**rpmE (Large ribosomal subunit protein bL31), Proteus mirabilis**

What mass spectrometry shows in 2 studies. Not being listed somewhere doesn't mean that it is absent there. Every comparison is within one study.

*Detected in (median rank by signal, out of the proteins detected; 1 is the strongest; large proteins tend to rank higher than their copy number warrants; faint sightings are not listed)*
- cultured cells  #210 of 1700 (1 study)
- biofilm (Proteus mirabilis with Enterococcus faecalis)  #570 of 5000 (1 study)
- biofilm (Proteus mirabilis with Escherichia coli)  #820 of 5300 (1 study)
- biofilm (Proteus mirabilis with Escherichia coli with Enterococcus faecalis)  #960 of 5700 (1 study)